Fn1 – Fibronectin, Mus musculus (entries 1 to 205 of 616)

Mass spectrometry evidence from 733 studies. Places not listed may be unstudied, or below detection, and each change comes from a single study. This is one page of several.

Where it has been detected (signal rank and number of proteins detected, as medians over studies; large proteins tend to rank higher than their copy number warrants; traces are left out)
• lung fibroblasts: no. 1 of 7100 (1 study)
• podocytes: no. 3 of 7400 (1 study)
• lymph node fibroblastic reticular cells: no. 3 of 2800 (1 study)
• skin fibroblasts: no. 7 of 5400 (1 study)
• pulmonary artery smooth muscle cells: no. 8 of 2200 (1 study)
• bone marrow stromal cells: no. 5 of 800 (1 study)
• synovial fluid: no. 8 of 2000 (1 study)
• hepatocellular carcinoma tumor: no. 6 of 1100 (1 study)
• TtT/GF cells: no. 11 of 2000 (1 study)
• cardiac endothelial cells: no. 12 of 2100 (1 study)
• peritoneal exudate cells: no. 19 of 4700 (1 study)
• amniotic fluid: no. 7 of 530 (1 study)
• cecal submucosal edema: no. 14 of 2100 (1 study)
• aortic arch: no. 13 of 1700 (3 studies, 5 to 98)
• MEF cells: no. 34 of 5100 (1 study)
• pancreatic ductal adenocarcinoma xenograft (Homo sapiens with Mus musculus): no. 34 of 2800 (1 study)
• nucleus pulposus: no. 42 of 4300 (1 study)
• forepaw: no. 40 of 3500 (1 study)
• reprogrammed hepatocytes: no. 43 of 3800 (1 study)
• anterior presomitic mesoderm: no. 70 of 7500 (1 study)
• LLC cells: no. 60 of 5500 (1 study)
• somites: no. 74 of 7500 (1 study)
• posterior presomitic mesoderm: no. 76 of 7400 (1 study)
• ascites: no. 34 of 1500 (2 studies, 32 to 37)
• lung tumor: no. 64 of 5000 (2 studies, 43 to 85)
• embryo head: no. 80 of 7400 (1 study)
• bone marrow monocytes: no. 70 of 4100 (1 study)
• thoracic aorta: no. 72 of 4400 (2 studies, 43 to 100)
• tendon: no. 56 of 2300 (3 studies, 3 to 570)
• KP-1 cells: no. 71 of 3600 (1 study)
• cardiac outflow tract: no. 100 of 6200 (1 study)
• back skin: no. 77 of 3600 (1 study)
• colon (Mus musculus with Citrobacter rodentium): no. 90 of 4700 (1 study)
• round spermatids: no. 110 of 7000 (1 study)
• Hoxb8-FL cells: no. 70 of 2600 (1 study)
• blood serum: no. 27 of 350 (7 studies, 11 to 81)
• peritoneal macrophages: no. 120 of 6800 (1 study)
• efferent mesenteric lymph: no. 28 of 350 (1 study)
• cortical astrocytes: no. 95 of 3900 (2 studies, 49 to 140)
• 3T3-L1 adipocytes: no. 86 of 3000 (1 study)
• middle cerebral artery: no. 57 of 1100 (1 study)
• afferent mesenteric lymph: no. 32 of 330 (1 study)
• intestinal smooth muscle: no. 56 of 960 (1 study)
• blood plasma: no. 38 of 440 (19 studies, middle half 32 to 52)
• hepatoma cells: no. 180 of 8600 (1 study)
• spermatocytes: no. 170 of 7000 (1 study)
• aorta: no. 110 of 2800 (6 studies, 31 to 300)
• muscle satellite cells: no. 110 of 2700 (1 study)
• embryo: no. 170 of 5700 (1 study)
• cecum: no. 140 of 4200 (1 study)
• humerus: no. 36 of 240 (1 study)
• urine: no. 56 of 580 (7 studies, 27 to 100)
• cerebrospinal fluid: no. 70 of 900 (8 studies, middle half 60 to 97)
• peritoneal mast cells: no. 160 of 4700 (1 study)
• kidney abscess (Mus musculus with Staphylococcus aureus): no. 110 of 2100 (1 study)
• bronchoalveolar lavage fluid: no. 66 of 690 (4 studies, 21 to 160)
• peritoneal fluid: no. 33 of 160 (1 study)
• tail tendon: no. 130 of 2300 (1 study)
• abscess interface (Mus musculus with Staphylococcus aureus): no. 120 of 2200 (1 study)
• splenic CD4+ T cells: no. 110 of 1700 (1 study)
• superior mesenteric artery: no. 140 of 2400 (1 study)
• blood plasma (Mus musculus with Candida albicans): no. 61 of 450 (1 study)
• glomerulus: no. 230 of 6100 (5 studies, 71 to 1200)
• embryonic fibroblasts: no. 210 of 4800 (26 studies, middle half 34 to 600)
• tenocytes: no. 240 of 6200 (1 study)
• CLU177 cells: no. 210 of 4100 (1 study)
• calvarial osteoblasts: no. 230 of 4800 (1 study)
• iKras PDAC cells: no. 240 of 5100 (1 study)
• kidney medullary cells: no. 220 of 4200 (1 study)
• mIMCD-3 cells: no. 250 of 5100 (2 studies, 210 to 280)
• head: no. 270 of 5800 (1 study)
• ear dermis: no. 160 of 2000 (1 study)
• diaphragm: no. 290 of 6100 (1 study)
• aortic root: no. 190 of 2400 (1 study)
• flexor digitorum brevis muscle: no. 160 of 1700 (1 study)
• sciatic nerve: no. 330 of 6400 (5 studies, 44 to 560)
• small mesenteric artery: no. 130 of 1100 (1 study)
• colon: no. 240 of 3400 (11 studies, middle half 140 to 700)
• cerebral microvessels: no. 220 of 2300 (1 study)
• liver-recruited macrophages: no. 320 of 4600 (1 study)
• calvaria: no. 320 of 4600 (1 study)
• bone marrow inflammatory monocytes: no. 390 of 6700 (1 study)
• liver sinusoidal endothelial cells: no. 400 of 6500 (1 study)
• epididymal white adipose tissue: no. 340 of 4800 (5 studies, 110 to 930)
• carotid artery: no. 87 of 300 (1 study)
• pericytes: no. 370 of 5000 (1 study)
• Pfa1 cells: no. 350 of 4100 (1 study)
• cornea: no. 180 of 1000 (2 studies, 170 to 190)
• cornea (Mus musculus with Homo sapiens): no. 160 of 830 (1 study)
• marginal zone B cells: no. 400 of 4900 (1 study)
• splenic marginal zone B cells: no. 400 of 4900 (1 study)
• C2C12 cells: no. 360 of 3600 (2 studies, 47 to 670)
• back skin dermis: no. 260 of 1900 (1 study)
• Hepa 1-6 cells: no. 560 of 7800 (1 study)
• activated CD4+ T cells: no. 440 of 4600 (2 studies, 360 to 520)
• cortical thymic epithelial cells: no. 360 of 2900 (1 study)
• ovary: no. 570 of 6900 (2 studies, 170 to 960)
• Pfa1 embryonic fibroblasts: no. 300 of 1900 (1 study)
• stomach: no. 610 of 7700 (3 studies, 530 to 1200)
• NIH-3T3 cells: no. 480 of 4600 (8 studies, middle half 43 to 580)
• paw skin: no. 590 of 6900 (2 studies, 570 to 620)
• cochlea: no. 270 of 1300 (1 study)
• NCU10K cells: no. 460 of 3600 (1 study)
• hippocampal slice culture: no. 320 of 1800 (1 study)
• cortico-hippocampal neurons: no. 470 of 3800 (1 study)
• E0771 cells: no. 600 of 6000 (1 study)
• trachea: no. 280 of 1300 (1 study)
• EpH4 cells: no. 330 of 1800 (1 study)
• skin: no. 400 of 2600 (4 studies, 82 to 810)
• ileum: no. 310 of 1600 (3 studies, 140 to 680)
• spleen: no. 660 of 7000 (10 studies, middle half 300 to 980)
• mammary xenograft tumor (Homo sapiens with Mus musculus): no. 710 of 8100 (1 study)
• MC3T3 cells: no. 180 of 480 (1 study)
• adipose tissue: no. 650 of 6500 (1 study)
• subcutaneous white adipose tissue: no. 650 of 6100 (3 studies, 430 to 700)
• ileum (Mus musculus with Schistosoma mansoni): no. 280 of 1100 (1 study)
• small intestine: no. 660 of 6000 (2 studies, 210 to 1100)
• lung: no. 630 of 5400 (20 studies, middle half 170 to 1200)
• proximal colon: no. 670 of 5900 (1 study)
• neuroblastoma tumor: no. 820 of 8200 (2 studies, 370 to 1300)
• fibroblasts: no. 720 of 6400 (2 studies, 49 to 1400)
• right atrium: no. 670 of 5500 (2 studies, 490 to 860)
• naive CD4+ T cells: no. 560 of 3800 (3 studies, 170 to 2000)
• kidney glomerulus: no. 860 of 8800 (1 study)
• colon epithelial cells: no. 760 of 6800 (3 studies, 28 to 1100)
• heart: no. 550 of 3500 (34 studies, middle half 330 to 940)
• muscle: no. 550 of 3500 (2 studies, 270 to 840)
• visceral adipose tissue: no. 750 of 6300 (2 studies, 320 to 1200)
• bone marrow-derived macrophages (Mus musculus with Mycobacterium avium): no. 440 of 2100 (1 study)
• muscle stem cells: no. 800 of 6900 (1 study)
• distal colon: no. 750 of 6000 (1 study)
• jejunum: no. 680 of 4500 (4 studies, 430 to 1100)
• glomeruli: no. 990 of 9700 (1 study)
• liver: no. 690 of 4600 (92 studies, middle half 280 to 910)
• kidney: no. 730 of 5100 (25 studies, middle half 490 to 1100)
• neocortex: no. 750 of 5100 (1 study)
• femur: no. 640 of 3700 (2 studies, 45 to 1200)
• intestinal crypts: no. 640 of 3800 (2 studies, 600 to 690)
• subcutaneous adipose tissue: no. 840 of 6200 (2 studies, 310 to 1400)
• gonadal adipose tissue: no. 860 of 6400 (1 study)
• embryonic heart ventricle: no. 240 of 500 (1 study)
• forearm bone: no. 870 of 6400 (1 study)
• lineage-negative bone marrow cells: no. 700 of 4000 (1 study)
• blood basophils: no. 680 of 3700 (1 study)
• heart left ventricle: no. 580 of 2500 (6 studies, 150 to 2600)
• C2C12 myotubes: no. 700 of 3700 (4 studies, 75 to 920)
• intestinal crypt (Paneth cell-enriched): no. 380 of 1000 (1 study)
• cecal contents (microbial community with Mus musculus): no. 540 of 1800 (1 study)
• intestine: no. 980 of 6000 (4 studies, 570 to 1400)
• left atrium: no. 930 of 5300 (2 studies, 630 to 1200)
• gonadal white adipocytes: no. 1100 of 7600 (1 study)
• periodontal ligament: no. 280 of 460 (1 study)
• pelvis: no. 1000 of 6100 (1 study)
• NSC-34 cells: no. 1000 of 6300 (1 study)
• sublingual gland: no. 820 of 3900 (1 study)
• large intestine: no. 1100 of 7300 (1 study)
• blood myeloid cells: no. 1000 of 6000 (1 study)
• N9 microglia: no. 1100 of 6300 (1 study)
• B16-F10 cells: no. 1200 of 7400 (1 study)
• brown adipose tissue: no. 900 of 4500 (10 studies, middle half 480 to 1400)
• CD4+ T cells: no. 1100 of 7100 (5 studies, 470 to 2200)
• heart infarct border zone: no. 730 of 2900 (1 study)
• oocytes: no. 620 of 2000 (2 studies, 150 to 1100)
• hepatocytes: no. 1000 of 5300 (4 studies, 360 to 1600)
• liver endothelial cells: no. 900 of 4100 (1 study)
• saliva: no. 750 of 2700 (1 study)
• bone marrow: no. 960 of 4400 (4 studies, 240 to 1000)
• hippocampal graft (Homo sapiens with Mus musculus): no. 1300 of 7600 (1 study)
• colon epithelium (Mus musculus with Citrobacter rodentium): no. 1200 of 6300 (1 study)
• submandibular gland: no. 930 of 3900 (1 study)
• brain interstitial fluid: no. 340 of 510 (1 study)
• MPC3 cells: no. 780 of 2500 (1 study)
• splenic red pulp macrophages: no. 1300 of 6400 (1 study)
• sperm: no. 1100 of 4600 (2 studies, 1000 to 1200)
• kidney cortex: no. 670 of 1700 (2 studies, 270 to 1100)
• cancer-associated fibroblasts: no. 1200 of 5500 (1 study)
• triceps brachii muscle: no. 750 of 2000 (1 study)
• bone marrow neutrophils: no. 1000 of 3700 (4 studies, 150 to 1700)
• extensor digitorum longus muscle: no. 990 of 3400 (2 studies, 310 to 1700)
• primary myoblasts: no. 1200 of 5000 (2 studies, 290 to 2200)
• hematopoietic stem cells: no. 1200 of 5100 (2 studies, 800 to 1700)
• circle of Willis: no. 1100 of 4000 (1 study)
• dorsal root ganglion: no. 1600 of 7900 (3 studies, 1100 to 1700)
• spinal cord neural stem cells: no. 1300 of 5400 (1 study)
• soleus muscle: no. 1200 of 4500 (6 studies, 340 to 1500)
• intestinal villus: no. 590 of 1000 (1 study)
• bEnd.3 cells: no. 1300 of 5300 (2 studies, 1300 to 1400)
• gastrocnemius muscle: no. 1100 of 3400 (5 studies, 380 to 2500)
• left ventricle: no. 1300 of 4700 (6 studies, 890 to 2400)
• right ventricle: no. 1400 of 4800 (4 studies, 860 to 2600)
• bone marrow pro/pre-B cells: no. 1300 of 4200 (1 study)
• thymus: no. 1800 of 7900 (2 studies, 1800 to 1900)
• fetal liver HSPCs: no. 1300 of 3800 (1 study)
• CD8+ T cells: no. 1800 of 7400 (6 studies, 530 to 4200)
• alveolar macrophages: no. 1300 of 4000 (1 study)
• cultured microglia: no. 1800 of 7000 (1 study)
• AML cells: no. 1600 of 5600 (1 study)
• cardiomyocytes: no. 1600 of 5800 (2 studies, 420 to 2800)
• tibialis anterior muscle: no. 1100 of 2500 (2 studies, 1000 to 1100)
• skeletal muscle: no. 1300 of 3500 (14 studies, middle half 690 to 1700)
• quadriceps muscle: no. 1200 of 3100 (3 studies, 930 to 2100)
• granulosa cells: no. 1300 of 3200 (1 study)
• spinal cord macrophages: no. 2000 of 8400 (1 study)
• γδT17 cells: no. 1800 of 6100 (1 study)
• gastruloids: no. 1600 of 5000 (1 study)